**NUDCD3 (NudC domain containing 3) in Felis catus [A0A5F5XYV9]**

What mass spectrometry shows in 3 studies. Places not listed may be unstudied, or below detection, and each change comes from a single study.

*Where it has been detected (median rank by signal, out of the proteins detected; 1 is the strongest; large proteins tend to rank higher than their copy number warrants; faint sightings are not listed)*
skeletal muscle: #1100 of 2100 (1 study)
blood serum: #1000 of 1600 (1 study)
oocytes: #1900 of 3200 (1 study)